== Phldb2 Pleckstrin homology-like domain family B member 2 in Mus musculus ==

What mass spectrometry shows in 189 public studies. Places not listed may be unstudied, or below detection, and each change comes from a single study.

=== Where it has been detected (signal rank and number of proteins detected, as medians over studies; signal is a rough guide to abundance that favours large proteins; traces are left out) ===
• MH22a cells	rank 370 of 6300 (1 study)
• pancreatic cancer cells	rank 580 of 7100 (1 study)
• glomeruli	rank 800 of 9700 (1 study)
• calvarial osteoblasts	rank 830 of 4800 (1 study)
• liver sinusoidal endothelial cells	rank 1000 of 6500 (1 study)
• lung fibroblasts	rank 1100 of 7100 (1 study)
• podocytes	rank 1000 of 5500 (2 studies, 340 to 1700)
• tenocytes	rank 1200 of 6200 (1 study)
• mesangial cells	rank 960 of 3500 (1 study)
• pericytes	rank 1200 of 5000 (1 study)
• cortical astrocytes	rank 1300 of 6500 (1 study)
• fibroblasts	rank 1400 of 6400 (2 studies, 550 to 2300)
• MEF cells	rank 1300 of 5100 (1 study)
• C2C12 myotubes	rank 1500 of 5400 (2 studies, 890 to 2100)
• embryonic fibroblasts	rank 1600 of 6400 (21 studies, middle half 1100 to 2200)
• skin fibroblasts	rank 1500 of 5400 (1 study)
• kidney medullary cells	rank 1400 of 4200 (1 study)
• hepatoma cells	rank 2100 of 8600 (1 study)
• hepatocytes	rank 1900 of 7100 (2 studies, 1300 to 2500)
• cortical GFP-negative cells	rank 1400 of 3900 (2 studies, 800 to 2100)
• C2C12 cells	rank 2000 of 7200 (1 study)
• spinal cord neural stem cells	rank 1800 of 5400 (1 study)
• NIH-3T3 cells	rank 2000 of 6200 (4 studies, 1800 to 2900)
• reprogrammed hepatocytes	rank 1700 of 3800 (1 study)
• liver endothelial cells	rank 1800 of 4100 (1 study)
• kidney tubules	rank 2200 of 6100 (2 studies)
• glomerulus	rank 2000 of 5100 (4 studies, 1600 to 2200)
• primary hepatocytes	rank 2000 of 4900 (2 studies, 1900 to 2100)
• KP-1 cells	rank 1700 of 3600 (1 study)
• posterior presomitic mesoderm	rank 2500 of 7400 (1 study)
• RIL-175 cells	rank 1300 of 1900 (1 study)
• naive CD4+ T cells	rank 1800 of 3800 (1 study)
• lung	rank 2300 of 6000 (16 studies, middle half 1500 to 2600)
• glomerular endothelial cells	rank 1900 of 4000 (1 study)
• embryo head	rank 2500 of 7400 (1 study)
• KPK cells	rank 1800 of 3700 (1 study)
• anterior presomitic mesoderm	rank 2600 of 7500 (1 study)
• cardiac endothelial cells	rank 1400 of 2100 (1 study)
• TtT/GF cells	rank 1300 of 2000 (1 study)
• lung tumor-derived cells	rank 1400 of 2000 (1 study)
• small cell lung cancer cells	rank 2400 of 5700 (1 study)
• cardiac outflow tract	rank 2600 of 6200 (1 study)
• kidney glomerulus	rank 3100 of 8800 (1 study)
• somites	rank 2900 of 7500 (1 study)
• right ventricle	rank 2400 of 5100 (1 study)
• kidney	rank 2500 of 5800 (18 studies, middle half 1800 to 3100)
• forebrain	rank 2900 of 7600 (1 study)
• mIMCD-3 cells	rank 2500 of 5100 (2 studies, 2500 to 2600)
• AML12 cells	rank 2300 of 4100 (3 studies, 2300 to 3000)
• granulosa cells	rank 2000 of 3200 (1 study)
• Hepa 1-6 cells	rank 3200 of 7800 (1 study)
• GT1-7 cells	rank 2200 of 3700 (1 study)
• muscle stem cells	rank 3100 of 6900 (1 study)
• lung tumor	rank 2800 of 5500 (1 study)
• head	rank 2900 of 5800 (1 study)
• right atrium	rank 2800 of 5500 (1 study)
• iKras PDAC cells	rank 2800 of 5100 (1 study)
• liver	rank 3000 of 5700 (43 studies, middle half 2000 to 3600)
• bEnd.3 cells	rank 3000 of 5600 (1 study)
• pancreatic islets	rank 3700 of 8500 (2 studies, 3500 to 3800)
• LM3 cells	rank 3000 of 5800 (1 study)
• embryo	rank 3100 of 5700 (1 study)
• CLU177 cells	rank 2600 of 4100 (1 study)
• ovary	rank 3800 of 7900 (1 study)
• brain	rank 3600 of 6900 (5 studies, 1400 to 3800)
• circle of Willis	rank 2800 of 4000 (1 study)
• thoracic aorta	rank 3900 of 7900 (1 study)
• primary myoblasts	rank 3400 of 6000 (1 study)
• heart	rank 3400 of 5700 (4 studies, 1900 to 4000)
• stomach	rank 4000 of 7700 (2 studies, 3300 to 4700)
• LLC cells	rank 3400 of 5500 (1 study)
• large intestine	rank 4000 of 7300 (1 study)
• N9 microglia	rank 3800 of 6300 (1 study)
• pancreatic cancer organoids	rank 3500 of 5100 (1 study)
• lung adenocarcinoma cells	rank 3600 of 5500 (1 study)
• NSC-34 cells	rank 3900 of 6300 (1 study)
• spleen	rank 4300 of 7600 (2 studies, 4100 to 4400)
• brain endothelial cells	rank 4200 of 7200 (1 study)
• CD8+ T cells	rank 4400 of 7700 (1 study)
• B16-F10 cells	rank 4400 of 7400 (1 study)
• gonadal adipose tissue	rank 4400 of 6400 (1 study)
• bone marrow-derived macrophages	rank 5000 of 7800 (1 study)

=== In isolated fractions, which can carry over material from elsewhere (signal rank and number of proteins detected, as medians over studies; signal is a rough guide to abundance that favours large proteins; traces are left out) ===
• hepatic stellate cells, cytosol	rank 490 of 3100 (1 study)
• liver, extracellular matrix	rank 680 of 2800 (1 study)
• lung, nuclear extract	rank 1200 of 7400 (1 study)
• hepatic stellate cells, membranes	rank 1100 of 3900 (1 study)
• kidney, nuclear extract	rank 1600 of 7200 (1 study)
• C2C12 cells, nucleus	rank 1400 of 5800 (1 study)
• liver, nuclear extract	rank 1800 of 6500 (1 study)

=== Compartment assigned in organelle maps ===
• plasma membrane (UniProt gives cytoplasm and membrane)	liver

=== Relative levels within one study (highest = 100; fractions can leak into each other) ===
• right ventricle 100, right atrium 69
• mesangial cells 100, podocytes 35, glomerular endothelial cells 35
• kidney 100, liver 71, brain 26
• kidney 100, liver 67, brain 34
• kidney 100, lung 97, liver 67, stomach 42, down to subcutaneous white adipose tissue 20
• fractions of neural stem cells: nucleus 100, whole 60, cytosol 45

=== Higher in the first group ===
• cytoplasmic fraction of bone marrow cells from INR leukemic mice co-cultured with bone marrow endothelial cells | Compound 27 Elovl1 inhibitor (5 days) vs vehicle | 1.8x (n=3)
• C2C12 mouse myotubes | sorafenib vs DMSO | 2.1x (n=3)
• EpCAM+ colonic epithelial cells sorted from distal colon of C57BL/6 mice | wild-type C. rodentium-attached cells (6 dpi) vs uninfected | 1.9x (n=3)
• EpCAM+ colonic epithelial cells sorted from distal colon of C57BL/6 mice | CRM12 C. rodentium-attached cells (6 dpi) vs uninfected | 1.8x (n=3)
• cytoplasmic fraction of livers from 3-month-old C57BL/6 mice | hepatocyte-specific Atg7 knockout vs control | 2.5x
• mouse MH22a hepatoma cells | tirapazamine-resistant subline (kept in 5 µM tirapazamine) vs parental line | 1.8x (n=3)
• primary hepatocytes isolated from liver of adult male C57BL/6NTac mice and 2D-cultured vs liver of adult male C57BL/6NTac mice | 24 h 2D culture of primary hepatocytes vs whole liver | 2x (n=8)

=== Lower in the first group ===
• mouse embryonic fibroblasts and early iPSC colonies during reprogramming with Yamanaka factors | day 3 vs day 0 of reprogramming, wild-type | 6.1x (n=3)
• mouse embryonic fibroblasts and early iPSC colonies during reprogramming with Yamanaka factors | day 3 vs day 0 of reprogramming, CYLD-deficient | 5.3x (n=3)
• cultured mouse keratinocytes co-cultured with dermal fibroblasts | Foxn1 overexpression vs GFP control, both in normoxia | 1.9x
• cultured mouse keratinocytes co-cultured with dermal fibroblasts | Foxn1 overexpression vs GFP control, both in hypoxia | 1.5x
• pancreatic islets of female mice | beta-cell Vps41 knockout vs floxed control | 2x (n=3)

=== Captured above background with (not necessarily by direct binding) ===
• APEX2 proximity-labelling streptavidin pull-downs from mouse C2C12 myoblasts | Twinkle-K320E-APEX2 vs empty vector | quantified only in K320E-APEX2 (n=3)
• pull-downs with recombinant human FLNc domains from lysates of differentiated mouse C2 myotubes | FLNc d18-21 pull-down vs FLNc d1-3 pull-down | 54x (n=5)
• anti-GR ChIP pull-downs from mouse embryonic fibroblasts | anti-GR pull-down vs IgG pull-down, in wild-type cells | 2.5x (n=3)
• anti-HDAC6 pull-downs from mouse fibroblast cells | HDAC6 pull-down in wild-type vs HDAC6 knockout cells, both infected with influenza A virus | 170x (n=3)
• streptavidin pull-downs of biotinylated proteins from mouse im-PSC-C2 pancreatic fibroblasts | BirA*-GIT1 proximity labelling vs BirA* alone | quantified only in GIT1 bait (n=3)
• chromatin immunoprecipitates from formaldehyde-crosslinked liver of C57BL/6N mice | BMAL1 pull-down vs IgG control, ZT7 | 16x (n=4)
• anti-BMAL1, anti-CLOCK and control IgG chromatin pull-downs from crosslinked nuclear extracts of liver of adult C57BL/6N mice | BMAL1 pull-down vs control IgG | quantified only in Liver BMAL1 (n=4)
• chromatin immunoprecipitates from formaldehyde-crosslinked lung of C57BL/6N mice | BMAL1 pull-down vs IgG control, ZT4 | quantified only in BMAL1 ZT4 (n=3)
• chromatin immunoprecipitates from formaldehyde-crosslinked lung of C57BL/6N mice | BMAL1 pull-down vs IgG control, ZT7 | quantified only in BMAL1 ZT7 (n=3)
• anti-BMAL1, anti-CLOCK and control IgG chromatin pull-downs from crosslinked nuclear extracts of lung of adult C57BL/6N mice | BMAL1 pull-down vs control IgG | 12x (n=4)
• anti-FLAG pull-downs from conditionally immortalized mouse podocytes (hsMPs) expressing 3XFLAG-tagged protein | 3XFLAG-YAP pull-down vs 3XFLAG-Ruby pull-down | quantified only in YAP bait (n=5)
• anti-FLAG pull-downs from conditionally immortalized mouse podocytes (hsMPs) expressing 3XFLAG-tagged protein | 3XFLAG-TAZ pull-down vs 3XFLAG-Ruby pull-down | quantified only in TAZ bait (n=5)

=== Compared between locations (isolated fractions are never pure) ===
• Mus musculus | GFP-positive interneurons vs GFP-negative cells, both from sham mice | 2.9x higher (n=6)
• Mus musculus | kidney vs brain | 3.8x higher (n=2)
• Mus musculus | kidney vs brain | 2.9x higher (n=2)
• Mus musculus nuclear extract | kidney vs liver, ZT7 | 1.6x higher (n=3)
• Mus musculus | liver vs brain | 2.7x higher (n=2)
• Mus musculus | liver vs brain | 1.9x higher (n=2)
• Mus musculus nuclear extract | lung vs liver, ZT10 | 2.5x higher (n=3)
• Mus musculus | mesangial cells vs endothelial cells | 2.9x higher (n=5)
• mouse neural stem cells | nucleus vs whole cell input | 1.7x higher (n=4)
• mouse neural stem cells | nucleus vs cytosol | 2.1x higher (n=4)

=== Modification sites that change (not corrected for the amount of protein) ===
• S156 phosphorylation (Q8K1N2): mouse 3T3-L1 adipocytes differentiated in culture | dexamethasone vs untreated, both insulin-stimulated | 1.7x lower (n=4)
• S156 phosphorylation (Q8K1N2): mouse 3T3-L1 adipocytes differentiated in culture | dexamethasone vs untreated, both unstimulated | 3.3x lower (n=4)
• S156 phosphorylation (Q8K1N2): ULK1/ULK2 double knockout mouse embryonic fibroblasts | HBSS starvation (1 h) vs fed DMEM, in ULK1-re-expressing cells | 1.7x lower (n=5)
• S156 phosphorylation (Q8K1N2): mouse NMuMG mammary epithelial cells stably expressing the indicated construct | Fgfr2 lacking exon 18 fused to Bicc1 vs full-length Fgfr2 fused to Bicc1 | 1.8x lower (n=3)
• S159 phosphorylation (Q8K1N2): mouse 3T3-L1 adipocytes differentiated in culture | dexamethasone vs untreated, both insulin-stimulated | 2.1x lower (n=4)
• S159 phosphorylation (Q8K1N2): mouse 3T3-L1 adipocytes differentiated in culture | dexamethasone vs untreated, both unstimulated | 2.9x lower (n=4)
• S199 phosphorylation (Q8K1N2): mouse NMuMG mammary epithelial cells stably expressing the indicated construct | Fgfr2 lacking exon 18 overexpression vs GFP | 1.8x lower (n=4)
• S203 phosphorylation (Q8K1N2): mouse 3T3-L1 adipocytes differentiated in culture | dexamethasone vs untreated, both insulin-stimulated | 3.1x lower (n=4)
• S203 phosphorylation (Q8K1N2): mouse 3T3-L1 adipocytes differentiated in culture | dexamethasone vs untreated, both unstimulated | 3.2x lower (n=4)
• S203 phosphorylation (Q8K1N2): mouse 3T3-L1 adipocytes differentiated in culture | TNF vs untreated, both unstimulated | 1.6x higher (n=4)
• S203 phosphorylation (Q8K1N2): ULK1/ULK2 double knockout mouse embryonic fibroblasts | HBSS starvation (1 h) vs fed DMEM, in ULK1-re-expressing cells | 1.5x lower (n=5)
• S203 phosphorylation (Q8K1N2): mouse NIH3T3 cell clones stably expressing human Erk1 | day 3 vs day 1 after plating, Erk1 R84H | 4.7x lower (n=3)
• S203 phosphorylation (Q8K1N2): mouse NMuMG mammary epithelial cells stably expressing the indicated construct | full-length Fgfr2 overexpression vs GFP | 1.5x lower (n=4)
• S203 phosphorylation (Q8K1N2): mouse NMuMG mammary epithelial cells stably expressing the indicated construct | Fgfr2 lacking exon 18 overexpression vs GFP | 2.6x lower (n=4)
• S203 phosphorylation (Q8K1N2): mouse NMuMG mammary epithelial cells stably expressing the indicated construct | Fgfr2 lacking exon 18 vs full-length Fgfr2 | 1.7x lower (n=4)
• S241 phosphorylation (Q8K1N2): ULK1/ULK2 double knockout mouse embryonic fibroblasts | HBSS starvation (1 h) vs fed DMEM, in ULK1-re-expressing cells | 2.8x lower (n=5)
• S241 phosphorylation (Q8K1N2): mouse NMuMG mammary epithelial cells stably expressing the indicated construct | Fgfr2 lacking exon 18 fused to Bicc1 vs full-length Fgfr2 fused to Bicc1 | 1.5x lower (n=3)
• S307 phosphorylation (Q8K1N2): mouse NMuMG mammary epithelial cells stably expressing the indicated construct | Fgfr2 lacking exon 18 overexpression vs GFP | quantified only in GFP control (n=4)
• S333 phosphorylation (Q8K1N2): mouse NMuMG mammary epithelial cells stably expressing the indicated construct | Fgfr2 lacking exon 18 overexpression vs GFP | 1.9x lower (n=4)
• S344 phosphorylation (Q8K1N2): ULK1/ULK2 double knockout mouse embryonic fibroblasts | HBSS starvation (1 h) vs fed DMEM, in ULK1-re-expressing cells | 3.1x lower (n=5)
• S346 phosphorylation (Q8K1N2): mouse 3T3-L1 adipocytes differentiated in culture | dexamethasone vs untreated, both insulin-stimulated | 9.6x lower (n=4)
• S346 phosphorylation (Q8K1N2): mouse 3T3-L1 adipocytes differentiated in culture | dexamethasone vs untreated, both unstimulated | 6.6x lower (n=4)
• S347 phosphorylation (Q8K1N2): ULK1/ULK2 double knockout mouse embryonic fibroblasts | human ULK1 re-expression vs vector control, both starved in HBSS | 2.4x higher (n=5)
• S359 phosphorylation (Q8K1N2): mouse 3T3-L1 adipocytes differentiated in culture | dexamethasone vs untreated, both insulin-stimulated | 2.8x lower (n=4)
• S359 phosphorylation (Q8K1N2): mouse 3T3-L1 adipocytes differentiated in culture | dexamethasone vs untreated, both unstimulated | 2.3x lower (n=4)
• S359 phosphorylation (Q8K1N2): mouse NIH3T3 cell clones stably expressing human Erk1 | day 3 vs day 1 after plating, Erk1 R84H | 3.6x lower (n=3)
• S359 phosphorylation (Q8K1N2): mouse NMuMG mammary epithelial cells stably expressing the indicated construct | Fgfr2 lacking exon 18 overexpression vs GFP | 2x lower (n=4)
• S383 phosphorylation (Q8K1N2): mouse 3T3-L1 adipocytes differentiated in culture | insulin (100 nM, 10 min) vs no insulin, in control cells | 2.3x higher (n=6)
• S383 phosphorylation (Q8K1N2): mouse NIH3T3 cell clones stably expressing human Erk1 | BVD-523 vs no inhibitor, Erk1 R84S, day 3 | 2.4x lower (n=3)
• S383 phosphorylation (Q8K1N2): mouse NMuMG mammary epithelial cells stably expressing the indicated construct | Fgfr2 lacking exon 18 overexpression vs GFP | 1.9x lower (n=4)
• S383 phosphorylation (Q8K1N2): mouse NMuMG mammary epithelial cells stably expressing the indicated construct | Fgfr2 lacking exon 18 fused to Bicc1 vs full-length Fgfr2 fused to Bicc1 | 1.8x lower (n=3)
• S389 phosphorylation (Q8K1N2): ULK1/ULK2 double knockout mouse embryonic fibroblasts | HBSS starvation (1 h) vs fed DMEM, in ULK1-re-expressing cells | 2.6x lower (n=5)
• S39 phosphorylation (Q8K1N2): ULK1/ULK2 double knockout mouse embryonic fibroblasts | HBSS starvation (1 h) vs fed DMEM, in ULK1-re-expressing cells | 1.7x lower (n=5)
• S410 phosphorylation (Q8K1N2): ULK1/ULK2 double knockout mouse embryonic fibroblasts | HBSS starvation (1 h) vs fed DMEM, in ULK1-re-expressing cells | 1.6x lower (n=5)
• S410 phosphorylation (Q8K1N2): quiescent primary lung fibroblasts from mice, grown to confluence in culture | 450 mOsm/l medium vs 350 mOsm/l control, both at 37 °C | 1.7x higher (n=2)
• S411 phosphorylation (Q8K1N2): mouse 3T3-L1 adipocytes differentiated in culture | dexamethasone vs untreated, both insulin-stimulated | 3.3x lower (n=4)
• S411 phosphorylation (Q8K1N2): mouse 3T3-L1 adipocytes differentiated in culture | TNF vs untreated, both insulin-stimulated | 1.6x higher (n=4)
• S411 phosphorylation (Q8K1N2): mouse 3T3-L1 adipocytes differentiated in culture | dexamethasone vs untreated, both unstimulated | 2.5x lower (n=4)
• S411 phosphorylation (Q8K1N2): mouse 3T3-L1 adipocytes differentiated in culture | TNF vs untreated, both unstimulated | 1.5x higher (n=4)
• S411 phosphorylation (Q8K1N2): ULK1/ULK2 double knockout mouse embryonic fibroblasts | HBSS starvation (1 h) vs fed DMEM, in ULK1-re-expressing cells | 1.7x lower (n=5)
• S411 phosphorylation (UID115724): mouse IB10 embryonic stem cells | 0.1 Gy X-rays vs unirradiated, 0.5 h after irradiation | 1.5x lower (n=6)
• S411 phosphorylation (Q8K1N2): mouse NIH3T3 cell clones stably expressing human Erk1 | day 3 vs day 1 after plating, Erk1 R84H | 7.7x lower (n=3)
• S411 phosphorylation (Q8K1N2): mouse NIH3T3 cell clones stably expressing human Erk1 | BVD-523 vs no inhibitor, Erk1 R84S, day 3 | 3.5x lower (n=3)
• S411 phosphorylation (Q8K1N2): mouse NMuMG mammary epithelial cells stably expressing the indicated construct | Fgfr2 lacking exon 18 overexpression vs GFP | 1.6x lower (n=4)
• S411 phosphorylation (Q8K1N2): mouse NMuMG mammary epithelial cells stably expressing the indicated construct | Fgfr2 lacking exon 18 fused to Bicc1 vs full-length Fgfr2 fused to Bicc1 | 1.5x lower (n=3)
• S413 phosphorylation (Q8K1N2): mouse 3T3-L1 adipocytes differentiated in culture | TNF vs untreated, both insulin-stimulated | 2.9x higher (n=4)
• S414 phosphorylation (UID115726): mouse IB10 embryonic stem cells | 0.1 Gy X-rays vs unirradiated, 0.5 h after irradiation | 1.5x lower (n=6)
• S44 phosphorylation (Q8K1N2): isolated pancreatic islets of mice | norepinephrine (30 min) vs untreated | 1.8x lower (n=3)
• S46 phosphorylation (Q8K1N2): mouse NMuMG mammary epithelial cells stably expressing the indicated construct | Fgfr2 lacking exon 18 fused to Bicc1 vs full-length Fgfr2 fused to Bicc1 | 1.6x lower (n=3)
• S465 phosphorylation (Q8K1N2): mouse 3T3-L1 adipocytes differentiated in culture | dexamethasone vs untreated, both insulin-stimulated | 2.4x lower (n=4)
• S465 phosphorylation (Q8K1N2): mouse 3T3-L1 adipocytes differentiated in culture | dexamethasone vs untreated, both unstimulated | 2x lower (n=4)
• S465 phosphorylation (Q8K1N2): cortex of 4-6 week-old mice | TrkC D240A;D242A knock-in vs wild type | 1.5x lower (n=4)
• S465 phosphorylation (Q8K1N2): Erk1-knockout, Erk2-null mouse embryonic stem cells expressing analogue-sensitive Erk2 Q103A and inducible cRAF-ErT2 | 4OHT induction of cRAF-ErT2 (2 h) vs non-induced, both with DMSO | 1.6x higher (n=3)
• S465 phosphorylation (Q8K1N2): mouse NMuMG mammary epithelial cells stably expressing the indicated construct | full-length Fgfr2 overexpression vs GFP | 1.7x lower (n=4)
• S465 phosphorylation (Q8K1N2): mouse NMuMG mammary epithelial cells stably expressing the indicated construct | Fgfr2 lacking exon 18 overexpression vs GFP | 1.9x lower (n=4)
• S486 phosphorylation (Q8K1N2): mouse 3T3-L1 adipocytes differentiated in culture | dexamethasone vs untreated, both insulin-stimulated | 2x lower (n=4)
• S486 phosphorylation (Q8K1N2): mouse 3T3-L1 adipocytes differentiated in culture | TNF vs untreated, both insulin-stimulated | 1.8x higher (n=4)
• S486 phosphorylation (Q8K1N2): mouse 3T3-L1 adipocytes differentiated in culture | dexamethasone vs untreated, both unstimulated | 1.9x lower (n=4)
• S486 phosphorylation (Q8K1N2): quiescent primary lung fibroblasts from mice, grown to confluence in culture | 450 mOsm/l medium vs 350 mOsm/l control, both at 37 °C | 1.3x higher (n=2)
• S486 phosphorylation (Q8K1N2): mouse NMuMG mammary epithelial cells stably expressing the indicated construct | Fgfr2 lacking exon 18 fused to Bicc1 vs full-length Fgfr2 fused to Bicc1 | 1.9x lower (n=3)
• S490 phosphorylation (Q8K1N2): quiescent primary lung fibroblasts from mice, grown to confluence in culture | 450 mOsm/l medium vs 350 mOsm/l control, both at 37 °C | 1.5x higher (n=2)
• S490 phosphorylation (Q8K1N2): quiescent primary lung fibroblasts from mice, grown to confluence in culture | 32 °C vs 37 °C, both in 350 mOsm/l medium | 1.5x higher (n=2)
• S510 phosphorylation (Q8K1N2): mouse 3T3-L1 adipocytes differentiated in culture | dexamethasone vs untreated, both unstimulated | 1.9x lower (n=4)
• S510 phosphorylation (Q8K1N2): quiescent primary lung fibroblasts from mice, grown to confluence in culture | 450 mOsm/l medium vs 350 mOsm/l control, both at 37 °C | 1.5x higher (n=2)
• S510 phosphorylation (Q8K1N2): quiescent primary lung fibroblasts from mice, grown to confluence in culture | 32 °C vs 37 °C, both in 350 mOsm/l medium | 1.4x higher (n=2)
• S510 phosphorylation (Q8K1N2): mouse NMuMG mammary epithelial cells stably expressing the indicated construct | Fgfr2 lacking exon 18 overexpression vs GFP | 1.9x lower (n=4)
• S536 phosphorylation (Q8K1N2): mouse 3T3-L1 adipocytes differentiated in culture | dexamethasone vs untreated, both insulin-stimulated | 2.6x lower (n=4)
• S536 phosphorylation (Q8K1N2): ULK1/ULK2 double knockout mouse embryonic fibroblasts | HBSS starvation (1 h) vs fed DMEM, in ULK1-re-expressing cells | 1.7x higher (n=5)
• S905 phosphorylation (Q8K1N2): mouse NIH3T3 cell clones stably expressing human Erk1 | day 3 vs day 1 after plating, Erk1 R84H | 3.1x lower (n=3)
• S930 phosphorylation (Q8K1N2): mouse NMuMG mammary epithelial cells stably expressing the indicated construct | Fgfr2 lacking exon 18 overexpression vs GFP | 2x lower (n=4)
• S930 phosphorylation (Q8K1N2): mouse NMuMG mammary epithelial cells stably expressing the indicated construct | Fgfr2 lacking exon 18 fused to Bicc1 vs full-length Fgfr2 fused to Bicc1 | 1.7x lower (n=3)
• S976 phosphorylation (Q8K1N2): mouse NIH3T3 cell clones stably expressing human Erk1 | day 3 vs day 1 after plating, Erk1 R84H | 3.9x lower (n=3)
• S976 phosphorylation (Q8K1N2): mouse NMuMG mammary epithelial cells stably expressing the indicated construct | Fgfr2 lacking exon 18 overexpression vs GFP | 1.8x lower (n=4)
• T400 phosphorylation (Q8K1N2): mouse 3T3-L1 adipocytes differentiated in culture | insulin (100 nM, 10 min) vs no insulin, in control cells | 1.5x higher (n=6)
• T400 phosphorylation (Q8K1N2): mouse 3T3-L1 adipocytes differentiated in culture | insulin (100 nM, 10 min) vs no insulin, in antimycin A-treated cells | 1.8x higher (n=4)
• T400 phosphorylation (Q8K1N2): mouse 3T3-L1 adipocytes differentiated in culture | dexamethasone vs untreated, both insulin-stimulated | 3.7x lower (n=4)
• T400 phosphorylation (Q8K1N2): mouse 3T3-L1 adipocytes differentiated in culture | TNF vs untreated, both insulin-stimulated | 1.6x higher (n=4)
• T400 phosphorylation (Q8K1N2): mouse 3T3-L1 adipocytes differentiated in culture | dexamethasone vs untreated, both unstimulated | 4.4x lower (n=4)
• T546 phosphorylation (Q8K1N2): mouse 3T3-L1 adipocytes differentiated in culture | dexamethasone vs untreated, both insulin-stimulated | 2.6x lower (n=4)
• T546 phosphorylation (Q8K1N2): mouse 3T3-L1 adipocytes differentiated in culture | dexamethasone vs untreated, both unstimulated | 5.1x lower (n=4)
• T546 phosphorylation (Q8K1N2): mouse 3T3-L1 adipocytes differentiated in culture | TNF vs untreated, both unstimulated | 1.8x higher (n=4)
• T546 phosphorylation (Q8K1N2): ULK1/ULK2 double knockout mouse embryonic fibroblasts | HBSS starvation (1 h) vs fed DMEM, in ULK1-re-expressing cells | 2.2x lower (n=5)
• T546 phosphorylation (Q8K1N2): quiescent primary lung fibroblasts from mice, grown to confluence in culture | 32 °C vs 37 °C, both in 350 mOsm/l medium | 1.4x lower (n=2)
• T570 phosphorylation (Q8K1N2): mouse 3T3-L1 adipocytes differentiated in culture | dexamethasone vs untreated, both insulin-stimulated | 3.5x lower (n=4)
• T570 phosphorylation (Q8K1N2): mouse 3T3-L1 adipocytes differentiated in culture | dexamethasone vs untreated, both unstimulated | 5.2x lower (n=4)
• T570 phosphorylation (Q8K1N2): liver of mice | long-acting glucagon analogue vs vehicle, chow diet | 1.7x higher (n=4)
• Y130 phosphotyrosine (Q8K1N2): mouse NMuMG mammary epithelial cells stably expressing the indicated construct | Fgfr2 lacking exon 18 vs full-length Fgfr2 | 1.7x lower (n=3)
• Y240 phosphorylation (Q8K1N2): mouse 3T3-L1 adipocytes differentiated in culture | insulin (100 nM, 10 min) vs no insulin, in control cells | 2.7x higher (n=6)